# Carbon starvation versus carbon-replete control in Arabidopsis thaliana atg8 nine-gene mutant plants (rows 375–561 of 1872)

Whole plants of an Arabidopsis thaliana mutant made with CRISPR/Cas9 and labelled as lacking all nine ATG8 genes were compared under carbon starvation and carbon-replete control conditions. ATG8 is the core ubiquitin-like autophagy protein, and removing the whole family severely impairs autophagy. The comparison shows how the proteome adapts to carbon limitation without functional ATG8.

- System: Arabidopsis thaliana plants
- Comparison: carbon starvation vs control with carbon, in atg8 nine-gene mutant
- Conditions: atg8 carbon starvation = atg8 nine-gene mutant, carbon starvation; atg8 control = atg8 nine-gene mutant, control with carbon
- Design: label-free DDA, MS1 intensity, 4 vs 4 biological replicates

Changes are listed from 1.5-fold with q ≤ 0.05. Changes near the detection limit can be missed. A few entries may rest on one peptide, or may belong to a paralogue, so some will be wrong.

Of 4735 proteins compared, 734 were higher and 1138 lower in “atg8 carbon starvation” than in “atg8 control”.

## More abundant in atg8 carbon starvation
- DRMH1 (Dormancy-associated protein homolog 1)	3.9-fold, 4/4 agree
- BAM9 (Inactive beta-amylase 9)	3.9-fold, 4/4 agree
- MAPDA (N6-mAMP deaminase)	3.9-fold, 4/4 agree
- At3g17520 (Late embryogenesis abundant protein (LEA) family protein)	3.9-fold, 4/4 agree
- UGT75B1 (UDP-glycosyltransferase 75B1)	3.8-fold, 4/4 agree
- At2g14835 (Expressed protein)	3.8-fold, 4/4 agree
- At5g23250 (Succinate--CoA ligase [ADP-forming] subunit alpha-2, mitochondrial)	3.8-fold, 4/4 agree
- At1g56220 (Dormancy-associated protein homolog 3)	3.8-fold, 4/4 agree
- At4g27450 (HYPOXIA RESPONSE UNKNOWN PROTEIN 54)	3.7-fold, 4/4 agree
- At5g25770 (Alpha/beta-Hydrolases superfamily protein)	3.7-fold, 4/4 agree
- DMR6 (Protein DOWNY MILDEW RESISTANCE 6)	3.7-fold, 4/4 agree
- PIMT1 (Protein-L-isoaspartate O-methyltransferase 1)	3.7-fold, 4/4 agree
- At1g21770 (Acyl-CoA N-acyltransferases (NAT) superfamily protein)	3.6-fold, 4/4 agree
- COG3 (Conserved oligomeric Golgi complex subunit 3)	3.6-fold, 4/4 agree
- At1g23130 (At1g23130/T26J12_10)	3.6-fold, 4/4 agree
- GSTF6 (Glutathione S-transferase F6)	3.6-fold, 4/4 agree
- AT5G19290.1	3.6-fold, 4/4 agree
- At5g16940 (Carbon-sulfur lyase)	3.6-fold, 4/4 agree
- ALDH6B2 (Methylmalonate-semialdehyde dehydrogenase [acylating], mitochondrial)	3.5-fold, 4/4 agree
- ATG11 (Autophagy-related protein 11)	3.5-fold, 4/4 agree
- At1g27150 (T7N9.21)	3.5-fold, 4/4 agree
- CLC-G (Putative chloride channel-like protein CLC-g)	3.5-fold, 4/4 agree
- UBC5 (Ubiquitin-conjugating enzyme E2 5)	3.4-fold, 4/4 agree
- At3g51890 (Clathrin light chain 3)	3.4-fold, 4/4 agree
- ChlADR2 (NADPH-dependent aldehyde reductase 2, chloroplastic)	3.4-fold, 4/4 agree
- At1g21670 ((thale cress) hypothetical protein)	3.4-fold, 4/4 agree
- PME5 (Pectinesterase 5)	3.3-fold, 4/4 agree
- At1g14950 ((thale cress) hypothetical protein)	3.3-fold, 4/4 agree
- DHS (Deoxyhypusine synthase)	3.3-fold, 4/4 agree
- GDH2 (Glutamate dehydrogenase 2)	3.3-fold, 4/4 agree
- UGT75D1 (UDP-glycosyltransferase 75D1)	3.3-fold, 4/4 agree
- VIP3 (WD repeat-containing protein VIP3)	3.3-fold, 3/3 agree
- QWRF3 (QWRF motif-containing protein 3)	3.3-fold, 4/4 agree
- At4g12130 (Putative transferase At4g12130, mitochondrial)	3.2-fold, 4/4 agree
- CSN8 (COP9 signalosome complex subunit 8)	3.2-fold, 4/4 agree
- ACP1 (Acyl carrier protein 1, chloroplastic)	3.2-fold, 4/4 agree
- ECA2 (Calcium-transporting ATPase 2, endoplasmic reticulum-type)	3.2-fold, 3/3 agree
- At3g06950 (tRNA pseudouridine synthase)	3.2-fold, 4/4 agree
- GCP2 (Gamma-tubulin complex component 2)	3.1-fold, 4/4 agree
- OBAP2A (Oil body-associated protein 2A)	3.1-fold, 4/4 agree
- At1g21680 (DPP6 N-terminal domain-like protein)	3.1-fold, 4/4 agree
- GLP10 (Germin-like protein subfamily 2 member 4)	3.1-fold, 4/4 agree
- FLR1 (Leucine-rich repeat protein FLOR 1)	3.1-fold, 2/2 agree
- ISPE (4-diphosphocytidyl-2-C-methyl-D-erythritol kinase, chloroplastic)	3.1-fold, 4/4 agree
- PDIL5-3 (Protein disulfide-isomerase 5-3)	3.1-fold, 4/4 agree
- WEB1 (Protein WEAK CHLOROPLAST MOVEMENT UNDER BLUE LIGHT 1)	3-fold, 4/4 agree
- RPL39A (Large ribosomal subunit protein eL39z/eL39x)	3-fold, 4/4 agree
- At2g23120 (Expressed protein)	3-fold, 4/4 agree
- AT1G07705.2 (Negative on TATA less2a)	3-fold, 4/4 agree
- At1g18270 (Ketose-bisphosphate aldolase class-II family protein)	2.9-fold, 4/4 agree
- CYFBP (Fructose-1,6-bisphosphatase, cytosolic)	2.9-fold, 4/4 agree
- At3g19990 (Uncharacterized protein At3g19990)	2.9-fold, 4/4 agree
- UGT85A4 (UDP-glycosyltransferase 85A4)	2.9-fold, 3/3 agree
- CuAOgamma1 (Amine oxidase [copper-containing] gamma 1)	2.9-fold, 4/4 agree
- INVA (Alkaline/neutral invertase A, mitochondrial)	2.9-fold, 4/4 agree
- HO1 (Heme oxygenase 1, chloroplastic)	2.9-fold, 4/4 agree
- AT5G11720.1 (alpha-glucosidase)	2.9-fold, 4/4 agree
- TTG1 (Protein TRANSPARENT TESTA GLABRA 1)	2.9-fold, 4/4 agree
- SRG1 (Protein SRG1)	2.9-fold, 4/4 agree
- CAT1 (Catalase-1)	2.8-fold, 4/4 agree
- SRK2I (Serine/threonine-protein kinase SRK2I)	2.8-fold, 4/4 agree
- ACX4 (Acyl-coenzyme A oxidase 4, peroxisomal)	2.8-fold, 4/4 agree
- COR47 (Dehydrin COR47)	2.8-fold, 4/4 agree
- TRX5 (Thioredoxin H5)	2.8-fold, 4/4 agree
- CAD1 (Probable cinnamyl alcohol dehydrogenase 1)	2.8-fold, 4/4 agree
- At3g07640 ((thale cress) hypothetical protein)	2.8-fold, 4/4 agree
- SIRB (Sirohydrochlorin ferrochelatase, chloroplastic)	2.8-fold, 4/4 agree
- AT1G20225.1	2.7-fold, 4/4 agree
- AT5G54870.1	2.7-fold, 4/4 agree
- PDF2.3 (Defensin-like protein 1)	2.7-fold, 4/4 agree
- At5g48020 (2-oxoglutarate (2OG) and Fe(II)-dependent oxygenase superfamily protein)	2.7-fold, 4/4 agree
- D2HGDH (D-2-hydroxyglutarate dehydrogenase, mitochondrial)	2.7-fold, 4/4 agree
- GRF11 (14-3-3-like protein GF14 omicron)	2.7-fold, 4/4 agree
- ERD15 (Protein EARLY RESPONSIVE TO DEHYDRATION 15)	2.7-fold, 4/4 agree
- PED1 (3-ketoacyl-CoA thiolase 2, peroxisomal)	2.7-fold, 4/4 agree
- At1g74320 (Probable choline kinase 2)	2.7-fold, 4/4 agree
- AAO3 (Abscisic-aldehyde oxidase)	2.7-fold, 4/4 agree
- TPS9 (Probable alpha,alpha-trehalose-phosphate synthase [UDP-forming] 9)	2.7-fold, 4/4 agree
- At1g62600 (Flavin-containing monooxygenase FMO GS-OX-like 4)	2.7-fold, 4/4 agree
- AGT1 (Serine--glyoxylate aminotransferase)	2.7-fold, 4/4 agree
- At4g29490 (Xaa-Pro dipeptidase)	2.7-fold, 4/4 agree
- At4g07820 ((thale cress) hypothetical protein)	2.7-fold, 4/4 agree
- AT4G02120.2 (CTP synthase 3)	2.7-fold, 4/4 agree
- PRA1B2 (PRA1 family protein B2)	2.7-fold, 4/4 agree
- HSP90-1 (Heat shock protein 90-1)	2.7-fold, 4/4 agree
- MSL9 (Mechanosensitive ion channel protein 9)	2.7-fold, 4/4 agree
- At3g11930 (UspA domain-containing protein)	2.7-fold, 4/4 agree
- BGLU30 (Beta-glucosidase 30)	2.6-fold, 4/4 agree
- CYP22 (Peptidyl-prolyl cis-trans isomerase CYP22)	2.6-fold, 4/4 agree
- JAL33 (Jacalin-related lectin 33)	2.6-fold, 4/4 agree
- At4g38930 (Ubiquitin fusion degradation UFD1 family protein)	2.6-fold, 4/4 agree
- ATG9 (Autophagy-related protein 9)	2.6-fold, 4/4 agree
- ATG3 (Autophagy-related protein 3)	2.6-fold, 4/4 agree

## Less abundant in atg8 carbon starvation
- PGDH2 (D-3-phosphoglycerate dehydrogenase 2, chloroplastic)	6-fold, 4/4 agree
- FDC2 (Ferredoxin C 2, chloroplastic)	6-fold, 4/4 agree
- FTSH4 (ATP-dependent zinc metalloprotease FTSH 4, mitochondrial)	6-fold, 3/3 agree
- UBA2A (UBP1-associated protein 2A)	6-fold, 4/4 agree
- At1g48090 (Calcium-dependent lipid-binding family protein)	5.9-fold, 4/4 agree
- At3g52470 ((thale cress) hypothetical protein)	5.9-fold, 2/2 agree
- PTAC10 (Protein PLASTID TRANSCRIPTIONALLY ACTIVE 10)	5.9-fold, 4/4 agree
- At5g22100 (Probable RNA 3'-terminal phosphate cyclase-like protein)	5.9-fold, 4/4 agree
- PTAC2 (Pentatricopeptide repeat-containing protein At1g74850, chloroplastic)	5.8-fold, 4/4 agree
- LHCB4.2 (Chlorophyll a-b binding protein CP29.2, chloroplastic)	5.8-fold, 4/4 agree
- PSAN (Photosystem I reaction center subunit N, chloroplastic)	5.8-fold, 4/4 agree
- CESA1 (Cellulose synthase A catalytic subunit 1 [UDP-forming])	5.8-fold, 2/2 agree
- At1g09640 (Probable elongation factor 1-gamma 1)	5.7-fold, 4/4 agree
- At5g19510 (Elongation factor 1-beta 2)	5.7-fold, 4/4 agree
- TIC62 (Protein TIC 62, chloroplastic)	5.7-fold, 4/4 agree
- PSAH2 (Photosystem I reaction center subunit VI-2, chloroplastic)	5.7-fold, 4/4 agree
- EMB514 (Protein EMBRYO DEFECTIVE 514)	5.6-fold, 4/4 agree
- AHASS2 (Acetolactate synthase small subunit 2, chloroplastic)	5.5-fold, 4/4 agree
- RRA3 (Arabinosyltransferase RRA3)	5.5-fold, 2/2 agree
- At1g62780 (Dimethylallyl, adenosine tRNA methylthiotransferase)	5.5-fold, 4/4 agree
- BCAT4 (Methionine aminotransferase BCAT4)	5.4-fold, 4/4 agree
- PME57 (Putative pectinesterase 57)	5.4-fold, 2/2 agree
- MDN1 (Midasin)	5.3-fold, 4/4 agree
- At3g07090 (AT3G07090 protein)	5.3-fold, 4/4 agree
- MURE (UDP-N-acetylmuramoyl-L-alanyl-D-glutamate--2,6-diaminopimelate ligase MurE homolog, chloroplastic)	5.3-fold, 4/4 agree
- psbC (Photosystem II CP43 reaction center protein)	5.3-fold, 4/4 agree
- AT5G64420.1	5.2-fold, 4/4 agree
- NOP5-2 (Probable nucleolar protein 5-2)	5.2-fold, 4/4 agree
- REC2 (Protein REDUCED CHLOROPLAST COVERAGE 2)	5.1-fold, 4/4 agree
- At5g24060 (Pentatricopeptide repeat (PPR) superfamily protein)	5.1-fold, 4/4 agree
- 4CL1 (4-coumarate--CoA ligase 1)	5.1-fold, 4/4 agree
- At5g57460 (TPLATE complex muniscin-like)	5.1-fold, 4/4 agree
- 4CL2 (4-coumarate--CoA ligase 2)	5.1-fold, 3/3 agree
- PSAG (Photosystem I reaction center subunit V, chloroplastic)	5-fold, 4/4 agree
- OEP64 (Outer envelope protein 64, chloroplastic)	5-fold, 4/4 agree
- UGD1 (UDP-glucose 6-dehydrogenase 1)	5-fold, 4/4 agree
- PSAL (Photosystem I reaction center subunit XI, chloroplastic)	5-fold, 4/4 agree
- SR45 (Serine/arginine-rich splicing factor SR45)	5-fold, 4/4 agree
- At1g04850 (UBA domain-containing protein)	5-fold, 4/4 agree
- MBF1A (Multiprotein-bridging factor 1a)	5-fold, 4/4 agree
- ISPH (4-hydroxy-3-methylbut-2-enyl diphosphate reductase, chloroplastic)	4.9-fold, 4/4 agree
- At4g39860 (DUF4057 domain-containing protein)	4.9-fold, 4/4 agree
- ALS (Acetolactate synthase, chloroplastic)	4.9-fold, 4/4 agree
- DRG3 (Developmentally-regulated G-protein 3)	4.9-fold, 3/3 agree
- RBP47A (Polyadenylate-binding protein RBP47A)	4.9-fold, 4/4 agree
- NUP85 (Nuclear pore complex protein NUP85)	4.9-fold, 3/3 agree
- At1g06690 (Uncharacterized oxidoreductase At1g06690, chloroplastic)	4.8-fold, 2/2 agree
- DXS (1-deoxy-D-xylulose-5-phosphate synthase, chloroplastic)	4.8-fold, 4/4 agree
- LHCA1 (Chlorophyll a-b binding protein 6, chloroplastic)	4.8-fold, 4/4 agree
- ycf2-A (Protein Ycf2)	4.8-fold, 4/4 agree
- PRP19B (Pre-mRNA-processing factor 19 homolog 2)	4.8-fold, 4/4 agree
- At5g17840 ((thale cress) hypothetical protein)	4.8-fold, 4/4 agree
- TADA (tRNA(adenine(34)) deaminase, chloroplastic)	4.8-fold, 4/4 agree
- SEC10a (Exocyst complex component SEC10a)	4.7-fold, 4/4 agree
- TIM23-2 (Mitochondrial import inner membrane translocase subunit TIM23-2)	4.7-fold, 4/4 agree
- MLO2 (MLO-like protein 2)	4.7-fold, 4/4 agree
- At1g36320 (Uncharacterized protein)	4.7-fold, 2/2 agree
- MEFG2 (Elongation factor G-2, mitochondrial)	4.7-fold, 4/4 agree
- At5g61450 (P-loop containing nucleoside triphosphate hydrolases superfamily protein)	4.7-fold, 4/4 agree
- At1g06070 (basic leucine-zipper 69)	4.7-fold, 4/4 agree
- petB (Cytochrome b6)	4.7-fold, 4/4 agree
- At3g15680 (At3g15680)	4.6-fold, 3/3 agree
- PDF1B (Peptide deformylase 1B, chloroplastic/mitochondrial)	4.6-fold, 4/4 agree
- At4g26130 (AT4g26130/F20B18_240)	4.6-fold, 4/4 agree
- At5g12410 (THUMP domain-containing protein)	4.6-fold, 4/4 agree
- FIB1 (rRNA 2'-O-methyltransferase fibrillarin 1)	4.6-fold, 4/4 agree
- BAM3 (Beta-amylase 3, chloroplastic)	4.6-fold, 4/4 agree
- psaB (Photosystem I P700 chlorophyll a apoprotein A2)	4.6-fold, 4/4 agree
- GMD1 (GDP-mannose 4,6 dehydratase 1)	4.6-fold, 4/4 agree
- IF3-2 (Translation initiation factor IF3-2, chloroplastic)	4.5-fold, 4/4 agree
- CITRX (Thioredoxin-like protein CITRX, chloroplastic)	4.5-fold, 2/2 agree
- PAP8 (Probable plastid-lipid-associated protein 8, chloroplastic)	4.5-fold, 4/4 agree
- NAS4 (Probable nicotianamine synthase 4)	4.5-fold, 2/2 agree
- EIF(ISO)4G2 (Eukaryotic translation initiation factor isoform 4G-2)	4.5-fold, 4/4 agree
- PTAC12 (Protein PLASTID TRANSCRIPTIONALLY ACTIVE 12, chloroplastic)	4.4-fold, 4/4 agree
- AHASS1 (Acetolactate synthase small subunit 1, chloroplastic)	4.4-fold, 4/4 agree
- CDSP32 (Thioredoxin-like protein CDSP32, chloroplastic)	4.4-fold, 4/4 agree
- HHL1 (Protein HHL1, chloroplastic)	4.4-fold, 4/4 agree
- At4g18460 (D-aminoacyl-tRNA deacylase)	4.4-fold, 4/4 agree
- TIC21 (Protein TIC 21, chloroplastic)	4.4-fold, 3/3 agree
- APY3 (Probable apyrase 3)	4.4-fold, 4/4 agree
- At2g03640 (Nuclear transport factor 2 (NTF2) family protein with RNA binding (RRM-RBD-RNP motifs) domain)	4.4-fold, 4/4 agree
- OMR1 (Threonine dehydratase biosynthetic, chloroplastic)	4.3-fold, 4/4 agree
- VAMP721 (Vesicle-associated membrane protein 721)	4.3-fold, 3/3 agree
- SDC (Serine decarboxylase)	4.3-fold, 4/4 agree
- At4g24930 (Thylakoid lumenal 17.9 kDa protein, chloroplastic)	4.3-fold, 3/3 agree
- PLP3B (Thioredoxin domain-containing protein PLP3B)	4.2-fold, 2/2 agree
- At1g69250 (Uncharacterized protein)	4.2-fold, 4/4 agree
- MOB1B (MOB kinase activator-like 1B)	4.2-fold, 4/4 agree
- At3g16760 (At3g16760)	4.2-fold, 2/2 agree
- At5g28740 (Uncharacterized protein)	4.2-fold, 2/2 agree
- AT1G25260.1 (REDUCED POLLEN NUMBER 1, REDUCED POLLEN NUMBER)	4.2-fold, 3/3 agree
- AT4G22010.1 (SKU5 similar 4)	4.2-fold, 4/4 agree
- At2g47640 (Small nuclear ribonucleoprotein Sm D2)	4.2-fold, 4/4 agree